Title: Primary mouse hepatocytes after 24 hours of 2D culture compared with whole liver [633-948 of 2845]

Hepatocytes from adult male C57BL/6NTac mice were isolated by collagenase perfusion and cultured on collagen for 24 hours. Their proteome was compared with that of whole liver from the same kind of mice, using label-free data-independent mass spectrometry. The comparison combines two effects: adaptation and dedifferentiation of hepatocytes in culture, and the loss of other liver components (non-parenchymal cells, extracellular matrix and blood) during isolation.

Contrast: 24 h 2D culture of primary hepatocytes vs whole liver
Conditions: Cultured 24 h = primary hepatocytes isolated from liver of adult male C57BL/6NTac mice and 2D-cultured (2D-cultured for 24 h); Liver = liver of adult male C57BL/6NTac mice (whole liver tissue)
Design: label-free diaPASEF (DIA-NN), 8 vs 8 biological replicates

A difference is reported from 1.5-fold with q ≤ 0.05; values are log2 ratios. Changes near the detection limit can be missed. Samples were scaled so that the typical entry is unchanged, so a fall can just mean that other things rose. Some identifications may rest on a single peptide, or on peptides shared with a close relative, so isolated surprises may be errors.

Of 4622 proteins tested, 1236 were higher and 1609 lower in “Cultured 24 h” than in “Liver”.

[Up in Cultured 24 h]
Mrps22, Small ribosomal subunit protein mS22  +1.9, 8/8 agree
Rpn1, Dolichyl-diphosphooligosaccharide--protein glycosyltransferase subunit 1  +1.9, 8/8 agree
Sntb1, Beta-1-syntrophin  +1.9, 8/8 agree
Eif4a1, Eukaryotic initiation factor 4A-I  +1.9, 8/8 agree
Abcb4, Phosphatidylcholine translocator ABCB4  +1.9, 8/8 agree
Ddc, Aromatic-L-amino-acid decarboxylase  +1.9, 8/8 agree
Farsb, Phenylalanine--tRNA ligase beta subunit  +1.9, 8/8 agree
Cyp2a5, Cytochrome P450 2A5  +1.9, 8/8 agree
Gpt2, Alanine aminotransferase 2  +1.9, 8/8 agree
Abat, 4-aminobutyrate aminotransferase, mitochondrial  +1.9, 8/8 agree
Atg13, Autophagy-related protein 13  +1.9, 8/8 agree
Atp6v0a1, V-type proton ATPase 116 kDa subunit a 1  +1.9, 8/8 agree
Ndufb2, NADH dehydrogenase [ubiquinone] 1 beta subcomplex subunit 2, mitochondrial  +1.9, 8/8 agree
Pspc1, Paraspeckle component 1  +1.9, 8/8 agree
Pc, Pyruvate carboxylase, mitochondrial  +1.9, 8/8 agree
Atp6v1b2, V-type proton ATPase subunit B, brain isoform  +1.9, 8/8 agree
Tmed1, Transmembrane emp24 domain-containing protein 1  +1.9, 8/8 agree
Slc25a22, Mitochondrial glutamate carrier 1  +1.9, 8/8 agree
Cyp4f3/Cyp4f14, Cytochrome P450 4F3  +1.9, 8/8 agree
Dhx30, ATP-dependent RNA helicase DHX30  +1.9, 8/8 agree
Yme1l1, ATP-dependent zinc metalloprotease YME1L1  +1.9, 8/8 agree
Slc2a9, Solute carrier family 2, facilitated glucose transporter member 9  +1.9, 8/8 agree
Fdxr, NADPH:adrenodoxin oxidoreductase, mitochondrial  +1.9, 8/8 agree
Clpp, ATP-dependent Clp protease proteolytic subunit, mitochondrial  +1.9, 8/8 agree
Metap1d, Methionine aminopeptidase 1D, mitochondrial  +1.9, 8/8 agree
Cyp4v2, Cytochrome P450 4V2  +1.9, 8/8 agree
Mtarc1, Mitochondrial amidoxime-reducing component 1  +1.9, 8/8 agree
Sult1a1, Sulfotransferase 1A1  +1.9, 8/8 agree
Lsm6, U6 snRNA-associated Sm-like protein LSm6  +1.9, 8/8 agree
Ccdc51, Mitochondrial potassium channel  +1.9, 8/8 agree
Ptcd3, Small ribosomal subunit protein mS39  +1.9, 8/8 agree
Tuft1, Tuftelin  +1.8, 8/8 agree
Bcl2l1, Bcl-2-like protein 1  +1.8, 8/8 agree
Ufl1, E3 UFM1-protein ligase 1  +1.8, 8/8 agree
Txnrd2, Thioredoxin reductase 2, mitochondrial  +1.8, 8/8 agree
Slc25a1, Tricarboxylate transport protein, mitochondrial  +1.8, 8/8 agree
Etfdh, Electron transfer flavoprotein-ubiquinone oxidoreductase, mitochondrial  +1.8, 8/8 agree
Acsf2, Medium-chain acyl-CoA ligase ACSF2, mitochondrial  +1.8, 8/8 agree
Ndufaf3, NADH dehydrogenase [ubiquinone] 1 alpha subcomplex assembly factor 3  +1.8, 8/8 agree
Tmed5, Transmembrane emp24 domain-containing protein 5  +1.8, 8/8 agree
Bckdha, 2-oxoisovalerate dehydrogenase subunit alpha, mitochondrial  +1.8, 8/8 agree
Dbt, Lipoamide acyltransferase component of branched-chain alpha-keto acid dehydrogenase complex, mitochondrial  +1.8, 8/8 agree
Capzb, F-actin-capping protein subunit beta  +1.8, 8/8 agree
Sars2, Serine--tRNA ligase, mitochondrial  +1.8, 8/8 agree
Mrpl38, Large ribosomal subunit protein mL38  +1.8, 8/8 agree
Rap1a/Rap1b, Ras-related protein Rap-1A  +1.8, 8/8 agree
Fau, Ubiquitin-like FUBI-ribosomal protein eS30 fusion protein  +1.8, 8/8 agree
Acsl4, Long-chain-fatty-acid--CoA ligase 4  +1.8, 8/8 agree
Sgk2, Serine/threonine-protein kinase Sgk2  +1.8, 8/8 agree
Ndufc2, NADH dehydrogenase [ubiquinone] 1 subunit C2  +1.8, 8/8 agree
Rps4x, Small ribosomal subunit protein eS4  +1.8, 8/8 agree
Chdh, Choline dehydrogenase, mitochondrial  +1.8, 8/8 agree
Keg1, Glycine N-acyltransferase-like protein Keg1  +1.8, 8/8 agree
Farsa, Phenylalanine--tRNA ligase alpha subunit  +1.8, 8/8 agree
Vtn, Vitronectin  +1.8, 8/8 agree
Spag9, C-Jun-amino-terminal kinase-interacting protein 4  +1.8, 8/8 agree
Manba, Beta-mannosidase  +1.8, 6/6 agree
Sucla2, Succinate--CoA ligase [ADP-forming] subunit beta, mitochondrial  +1.8, 8/8 agree
Lbr, Delta(14)-sterol reductase LBR  +1.8, 8/8 agree
Ckap5, Cytoskeleton-associated protein 5  +1.8, 8/8 agree
Slc25a12/Slc25a13, Electrogenic aspartate/glutamate antiporter SLC25A12, mitochondrial  +1.8, 7/8 agree
H2-Q10/H2-D1/H2-K1, H-2 class I histocompatibility antigen, Q10 alpha chain  +1.8, 8/8 agree
Dad1, Dolichyl-diphosphooligosaccharide--protein glycosyltransferase subunit DAD1  +1.8, 7/8 agree
Hnrnpul2, Heterogeneous nuclear ribonucleoprotein U-like protein 2  +1.8, 8/8 agree
Rab3gap2, Rab3 GTPase-activating protein non-catalytic subunit  +1.8, 8/8 agree
Lyplal1, Lysophospholipase-like protein 1  +1.8, 8/8 agree
Tgm2, Protein-glutamine gamma-glutamyltransferase 2  +1.8, 8/8 agree
Slc38a4, Sodium-coupled neutral amino acid transporter 4  +1.8, 8/8 agree
Mtarc2, Mitochondrial amidoxime reducing component 2  +1.8, 8/8 agree
Hnrnpl, Heterogeneous nuclear ribonucleoprotein L  +1.8, 8/8 agree
Ptprj, Receptor-type tyrosine-protein phosphatase eta  +1.8, 8/8 agree
Sult1b1, Sulfotransferase 1B1  +1.8, 8/8 agree
Emc7, Endoplasmic reticulum membrane protein complex subunit 7  +1.8, 8/8 agree
Rad21, Double-strand-break repair protein rad21 homolog  +1.8, 8/8 agree
Gsn, Gelsolin  +1.8, 8/8 agree
Mvk, Mevalonate kinase  +1.8, 8/8 agree
Tomm34, Mitochondrial import receptor subunit TOM34  +1.8, 8/8 agree
Lonp2, Lon protease homolog 2, peroxisomal  +1.7, 8/8 agree
Phb2, Prohibitin-2  +1.7, 7/8 agree
Pex1, Peroxisomal ATPase PEX1  +1.7, 8/8 agree
Rab5a, Ras-related protein Rab-5A  +1.7, 8/8 agree
Myef2, Myelin expression factor 2  +1.7, 8/8 agree
Acadvl, Very long-chain specific acyl-CoA dehydrogenase, mitochondrial  +1.7, 8/8 agree
Mccc2, Methylcrotonoyl-CoA carboxylase beta chain, mitochondrial  +1.7, 8/8 agree
Slc25a20, Mitochondrial carnitine/acylcarnitine carrier protein  +1.7, 8/8 agree
Q8BGC1, UPF0489 protein C5orf22 homolog  +1.7, 8/8 agree
Ugdh, UDP-glucose 6-dehydrogenase  +1.7, 8/8 agree
Ergic1, Endoplasmic reticulum-Golgi intermediate compartment protein 1  +1.7, 8/8 agree
Acot13, Acyl-coenzyme A thioesterase 13  +1.7, 8/8 agree

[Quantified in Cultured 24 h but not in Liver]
Ccar2, Cell cycle and apoptosis regulator protein 2  8/8 replicates
Slc6a6/Slc6a13/Slc6a12, Sodium- and chloride-dependent taurine transporter  8/8 replicates
Mrpl52, Large ribosomal subunit protein mL52  8/8 replicates
Mrps2, Small ribosomal subunit protein uS2m  8/8 replicates
Afg3l1, Mitochondrial inner membrane m-AAA protease component AFG3L1  8/8 replicates
Sdr42e1, Short-chain dehydrogenase/reductase family 42E member 1  7/8 replicates
Znfx1, NFX1-type zinc finger-containing protein 1  8/8 replicates
Chmp2a, Charged multivesicular body protein 2a  8/8 replicates
Tmem11, Transmembrane protein 11, mitochondrial  8/8 replicates
Anks1a, Ankyrin repeat and SAM domain-containing protein 1A  8/8 replicates
Coq8b, Atypical kinase COQ8B, mitochondrial  8/8 replicates
Slc25a23, Mitochondrial adenyl nucleotide antiporter SLC25A23  8/8 replicates
Polr1e, DNA-directed RNA polymerase I subunit RPA49  8/8 replicates
Fyttd1, UAP56-interacting factor  8/8 replicates
Ttll12, Tubulin--tyrosine ligase-like protein 12  8/8 replicates
Sun2, SUN domain-containing protein 2  8/8 replicates
Pafah2, Platelet-activating factor acetylhydrolase 2, cytoplasmic  8/8 replicates
Mul1, Mitochondrial ubiquitin ligase activator of NFKB 1  8/8 replicates
Pex10, Peroxisome biogenesis factor 10  8/8 replicates
Lepr, Leptin receptor  8/8 replicates
Colgalt1, Procollagen galactosyltransferase 1  8/8 replicates
Ikbke, Inhibitor of nuclear factor kappa-B kinase subunit epsilon  8/8 replicates
Mtrf1l, Peptide chain release factor 1-like, mitochondrial  7/8 replicates
Mrps17, Small ribosomal subunit protein uS17m  8/8 replicates
Apom, Apolipoprotein M  8/8 replicates
Nipsnap2, Protein NipSnap homolog 2  7/8 replicates
Slc25a42, Mitochondrial coenzyme A transporter SLC25A42  8/8 replicates
Sgpp1, Sphingosine-1-phosphate phosphatase 1  7/8 replicates
Mrpl47, Large ribosomal subunit protein uL29m  8/8 replicates
Dmac2l, ATP synthase subunit s, mitochondrial  7/8 replicates
Tsg101, Tumor susceptibility gene 101 protein  8/8 replicates
Parp14, Protein mono-ADP-ribosyltransferase PARP14  8/8 replicates
Trim56, E3 ubiquitin-protein ligase TRIM56  8/8 replicates
Wdr43, WD repeat-containing protein 43  8/8 replicates
Maoa, Amine oxidase [flavin-containing] A  7/8 replicates
Rars2, Probable arginine--tRNA ligase, mitochondrial  7/8 replicates
Pfkm, ATP-dependent 6-phosphofructokinase, muscle type  8/8 replicates
Oasl1, 2'-5'-oligoadenylate synthase-like protein 1  8/8 replicates
Abcf2, ATP-binding cassette sub-family F member 2  8/8 replicates
Rtn4ip1, NAD(P)H oxidoreductase RTN4IP1, mitochondrial  8/8 replicates
Deptor, DEP domain-containing mTOR-interacting protein  8/8 replicates
Irf9, Interferon regulatory factor 9  8/8 replicates
Steap3, Metalloreductase STEAP3  8/8 replicates
Nmnat3, Nicotinamide/nicotinic acid mononucleotide adenylyltransferase 3  8/8 replicates
Daam1, Disheveled-associated activator of morphogenesis 1  8/8 replicates
Tmem43, Transmembrane protein 43  8/8 replicates
Pdlim7, PDZ and LIM domain protein 7  8/8 replicates

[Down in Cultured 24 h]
Cdv3, Protein CDV3  -2.2, 8/8 agree
Sdhaf4, Succinate dehydrogenase assembly factor 4, mitochondrial  -2.2, 8/8 agree
Stmn2, Stathmin-2  -2.2, 4/4 agree
Nipbl, Nipped-B-like protein  -2.2, 8/8 agree
Atp5if1, ATPase inhibitor, mitochondrial  -2.2, 7/7 agree
Ing5, Inhibitor of growth protein 5  -2.2, 4/4 agree
Itgb2, Integrin beta-2  -2.2, 8/8 agree
Slc44a1, Choline transporter-like protein 1  -2.2, 8/8 agree
Pyurf, Protein preY, mitochondrial  -2.1, 8/8 agree
Paip2, Polyadenylate-binding protein-interacting protein 2  -2.1, 8/8 agree
Dohh, Deoxyhypusine hydroxylase  -2.1, 8/8 agree
Bag4, BAG family molecular chaperone regulator 4  -2.1, 8/8 agree
Serpina1d, Alpha-1-antitrypsin 1-4  -2.1, 8/8 agree
Hnf1a, Hepatocyte nuclear factor 1-alpha  -2.1, 8/8 agree
Bloc1s3, Biogenesis of lysosome-related organelles complex 1 subunit 3  -2.1, 8/8 agree
Cadm1, Cell adhesion molecule 1  -2.1, 8/8 agree
Cd81, CD81 antigen  -2.1, 8/8 agree
Sbno1, Protein strawberry notch homolog 1  -2.1, 7/7 agree
Znf787, Zinc finger protein 787  -2.1, 7/7 agree
Vcam1, Vascular cell adhesion protein 1  -2.1, 7/7 agree
Dynlrb1, Dynein light chain roadblock-type 1  -2.1, 8/8 agree
Znrf2, E3 ubiquitin-protein ligase ZNRF2  -2.1, 8/8 agree
Iws1, Protein IWS1 homolog  -2.1, 8/8 agree
Vamp4, Vesicle-associated membrane protein 4  -2.1, 8/8 agree
Tnks1bp1, 182 kDa tankyrase-1-binding protein  -2.1, 8/8 agree
Taf9, Transcription initiation factor TFIID subunit 9  -2.1, 8/8 agree
Arglu1, Arginine and glutamate-rich protein 1  -2.1, 8/8 agree
Polr1h, DNA-directed RNA polymerase I subunit RPA12  -2.1, 8/8 agree
Washc2, WASH complex subunit 2  -2.0, 8/8 agree
Ppp1r2, Protein phosphatase inhibitor 2  -2.0, 8/8 agree
Saysd1, SAYSvFN domain-containing protein 1  -2.0, 8/8 agree
Itih4, Inter alpha-trypsin inhibitor, heavy chain 4  -2.0, 8/8 agree
Nrn1, Neuritin  -2.0, 8/8 agree
S100a1, Protein S100-A1  -2.0, 8/8 agree
Aven, Cell death regulator Aven  -2.0, 8/8 agree
Caprin1, Caprin-1  -2.0, 8/8 agree
Bin3, Bridging integrator 3  -2.0, 8/8 agree
Cbx5, Chromobox protein homolog 5  -2.0, 8/8 agree
Pdlim1, PDZ and LIM domain protein 1  -2.0, 8/8 agree
Lipa, Lysosomal acid lipase/cholesteryl ester hydrolase  -2.0, 8/8 agree
Rsrc1, Serine/Arginine-related protein 53  -2.0, 8/8 agree
Cggbp1, CGG triplet repeat-binding protein 1  -2.0, 8/8 agree
Syap1, Synapse-associated protein 1  -2.0, 8/8 agree
Usf1/Usf2, Upstream stimulatory factor 1  -2.0, 8/8 agree
Edf1, Endothelial differentiation-related factor 1  -2.0, 8/8 agree
Cdc42ep4, Cdc42 effector protein 4  -2.0, 8/8 agree
Wipf2, WAS/WASL-interacting protein family member 2  -2.0, 8/8 agree
Ncoa2, Nuclear receptor coactivator 2  -2.0, 8/8 agree
Vamp5, Vesicle-associated membrane protein 5  -2.0, 8/8 agree
Tpd52l1, Tumor protein D53  -2.0, 8/8 agree
Poldip3, Polymerase delta-interacting protein 3  -2.0, 8/8 agree
Gfra1, GDNF family receptor alpha-1  -2.0, 8/8 agree
Kxd1, KxDL motif-containing protein 1  -2.0, 8/8 agree
Proser2, Proline and serine-rich protein 2  -2.0, 8/8 agree
Rpe, Ribulose-phosphate 3-epimerase  -2.0, 8/8 agree
Cdh2, Cadherin-2  -2.0, 8/8 agree
Yap1, Transcriptional coactivator YAP1  -2.0, 8/8 agree
Rcn1, Reticulocalbin-1  -2.0, 8/8 agree
Setd7, Histone-lysine N-methyltransferase SETD7  -2.0, 7/7 agree
Creld2, Protein disulfide isomerase Creld2  -2.0, 8/8 agree
Q8K039, Uncharacterized protein KIAA1143 homolog  -1.9, 8/8 agree
Ranbp1, Ran-specific GTPase-activating protein  -1.9, 8/8 agree
Cdhr5, Cadherin-related family member 5  -1.9, 8/8 agree
Pum1, Pumilio homolog 1  -1.9, 8/8 agree
Cic, Protein capicua homolog  -1.9, 8/8 agree
Eif4enif1, Eukaryotic translation initiation factor 4E transporter  -1.9, 8/8 agree
Bloc1s5, Biogenesis of lysosome-related organelles complex 1 subunit 5  -1.9, 8/8 agree
Pgcka1, PDCD10 and GCKIII kinases-associated protein 1  -1.9, 8/8 agree
Crot, Peroxisomal carnitine O-octanoyltransferase  -1.9, 8/8 agree
Ubqln1, Ubiquilin-1  -1.9, 8/8 agree
Cda, Cytidine deaminase  -1.9, 8/8 agree
Il1rap, Interleukin-1 receptor accessory protein  -1.9, 8/8 agree
Vti1a, Vesicle transport through interaction with t-SNAREs homolog 1A  -1.9, 8/8 agree
Hexb, Beta-hexosaminidase subunit beta  -1.9, 8/8 agree
Palmd, Palmdelphin  -1.9, 8/8 agree
Lamtor5, Ragulator complex protein LAMTOR5  -1.9, 8/8 agree
Pcnp, PEST proteolytic signal-containing nuclear protein  -1.9, 8/8 agree
Rfc1, Replication factor C subunit 1  -1.9, 4/4 agree
Ttc32, Tetratricopeptide repeat protein 32  -1.9, 8/8 agree
Zc3h4, Zinc finger CCCH domain-containing protein 4  -1.9, 8/8 agree
Hypk, Huntingtin-interacting protein K  -1.9, 8/8 agree
Sash1, SAM and SH3 domain-containing protein 1  -1.9, 8/8 agree
Srsf9, Serine/arginine-rich splicing factor 9  -1.9, 8/8 agree
Sp100, Nuclear autoantigen Sp-100  -1.9, 8/8 agree
Mkrn1, E3 ubiquitin-protein ligase makorin-1  -1.9, 8/8 agree
Babam1, BRISC and BRCA1-A complex member 1  -1.9, 8/8 agree
Cdc26, Anaphase-promoting complex subunit CDC26  -1.9, 8/8 agree
Rbp1, Retinol-binding protein 1  -1.9, 8/8 agree
Ebag9, Receptor-binding cancer antigen expressed on SiSo cells  -1.9, 8/8 agree
Lsm8, U6 snRNA-associated Sm-like protein LSm8  -1.9, 8/8 agree

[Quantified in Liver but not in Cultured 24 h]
Tmcc2, Transmembrane and coiled-coil domains protein 2  8/8 replicates
Gpbp1, Vasculin  8/8 replicates
Usf2, Upstream stimulatory factor 2  8/8 replicates
Clca3a1, Calcium-activated chloride channel regulator 3A-1  8/8 replicates
Gabpb1, GA-binding protein subunit beta-1  8/8 replicates
Lats1, Serine/threonine-protein kinase LATS1  8/8 replicates
Cfap418, Cilia- and flagella-associated protein 418  8/8 replicates
Sh3bp1, SH3 domain-binding protein 1  7/8 replicates
Utp20, Small subunit processome component 20 homolog  8/8 replicates
Ccdc102a, Coiled-coil domain-containing protein 102A  8/8 replicates
Sash3, SAM and SH3 domain-containing protein 3  8/8 replicates
Erg, Transcriptional regulator ERG  8/8 replicates
Igfbp3, Insulin-like growth factor-binding protein 3  8/8 replicates
Igkv12-41, Immunoglobulin kappa chain variable 12-41  8/8 replicates
Egflam, Pikachurin  7/8 replicates
Pcdh12, Protocadherin-12  8/8 replicates
H2-Aa, H-2 class II histocompatibility antigen, A-B alpha chain  8/8 replicates
Abi2/Abi1, Abl interactor 2  8/8 replicates
Rasip1, Ras-interacting protein 1  7/8 replicates
Agrn, Agrin  8/8 replicates
Gypc, Glycophorin-C  8/8 replicates
Ccpg1, Cell cycle progression protein 1  7/8 replicates
Evl, Ena/VASP-like protein  8/8 replicates
Pcp4l1, Purkinje cell protein 4-like protein 1  8/8 replicates
Vasn, Vasorin  8/8 replicates
Mafb, Transcription factor MafB  8/8 replicates
Arhgef17, Rho guanine nucleotide exchange factor 17  8/8 replicates
Cav2, Caveolin-2  8/8 replicates
Vwce, von Willebrand factor C and EGF domain-containing protein  8/8 replicates
Gpihbp1, Glycosylphosphatidylinositol-anchored high density lipoprotein-binding protein 1  8/8 replicates
Ltbp4, Latent-transforming growth factor beta-binding protein 4  8/8 replicates
Sipa1, Signal-induced proliferation-associated protein 1  8/8 replicates
Cd93, Complement component C1q receptor  8/8 replicates
Necab1, N-terminal EF-hand calcium-binding protein 1  8/8 replicates
Notch1, Neurogenic locus notch homolog protein 1  8/8 replicates
Ccser2, Serine-rich coiled-coil domain-containing protein 2  8/8 replicates
Sipa1l3, Signal-induced proliferation-associated 1-like protein 3  8/8 replicates
Cfd, Complement factor D  8/8 replicates
Slc31a1, High affinity copper uptake protein 1  8/8 replicates
Scarf2, Scavenger receptor class F member 2  8/8 replicates
Arap3, Arf-GAP with Rho-GAP domain, ANK repeat and PH domain-containing protein 3  7/8 replicates
Sh3pxd2a, SH3 and PX domain-containing protein 2A  7/8 replicates
Retnlg, Resistin-like gamma  8/8 replicates
Cd48, CD48 antigen  8/8 replicates
Cd300ld3, CMRF35-like molecule 3  8/8 replicates
Ids, Iduronate 2-sulfatase  8/8 replicates
Fbln1, Fibulin-1  8/8 replicates
Nt5e, 5'-nucleotidase  8/8 replicates
Gp5, Platelet glycoprotein V  8/8 replicates
Tpbgl, Trophoblast glycoprotein-like  8/8 replicates
Gpc4, Glypican-4  8/8 replicates
Tspan7, Tetraspanin-7  8/8 replicates
D8Ertd738e, Leydig cell tumor 10 kDa protein homolog  7/8 replicates
Ifnar2, Interferon alpha/beta receptor 2  8/8 replicates
Cacna2d1, Voltage-dependent calcium channel subunit alpha-2/delta-1  8/8 replicates
Telo2, Telomere length regulation protein TEL2 homolog  8/8 replicates
Golm2, Protein GOLM2  7/8 replicates
Pilra, Paired immunoglobulin-like type 2 receptor alpha  7/8 replicates
Etv6, Transcription factor ETV6  8/8 replicates
Glcci1, Glucocorticoid-induced transcript 1 protein  8/8 replicates
Resf1, Retroelement silencing factor 1  8/8 replicates
Aplf, Aprataxin and PNK-like factor  8/8 replicates
Rilpl1, RILP-like protein 1  8/8 replicates
Tenm3, Teneurin-3  7/8 replicates
Phf23, PHD finger protein 23  8/8 replicates
Lurap1l, Leucine rich adaptor protein 1-like  8/8 replicates
Clip2, CAP-Gly domain-containing linker protein 2  8/8 replicates
Lrrc25, Leucine-rich repeat-containing protein 25  8/8 replicates
Atf7, Cyclic AMP-dependent transcription factor ATF-7  8/8 replicates
Hhex, Hematopoietically-expressed homeobox protein Hhex  8/8 replicates
Fkbp10, Peptidyl-prolyl cis-trans isomerase FKBP10  8/8 replicates
Uqcc3, Ubiquinol-cytochrome-c reductase complex assembly factor 3  7/8 replicates
Ahdc1, Transcription factor Gibbin  7/8 replicates
Ncoa6, Nuclear receptor coactivator 6  8/8 replicates
Ighm, Immunoglobulin heavy constant mu  8/8 replicates
Exph5, Exophilin-5  8/8 replicates
Coro1a, Coronin-1A  8/8 replicates
Fam222b, Protein FAM222B  8/8 replicates
Clec1b, C-type lectin domain family 1 member B  8/8 replicates
Fkbp7, Peptidyl-prolyl cis-trans isomerase FKBP7  8/8 replicates
Setd2, Histone-lysine N-methyltransferase SETD2  8/8 replicates
Vwf, von Willebrand factor  8/8 replicates
Retn, Resistin  8/8 replicates
Rtp3, Receptor-transporting protein 3  7/8 replicates
Bst1, ADP-ribosyl cyclase/cyclic ADP-ribose hydrolase 2  8/8 replicates
Ikbip, Inhibitor of nuclear factor kappa-B kinase-interacting protein  8/8 replicates
Ntm, Neurotrimin  8/8 replicates
Ptprg, Receptor-type tyrosine-protein phosphatase gamma  8/8 replicates
Mpc1, Mitochondrial pyruvate carrier 1  7/8 replicates
Camk2n1, Calcium/calmodulin-dependent protein kinase II inhibitor 1  8/8 replicates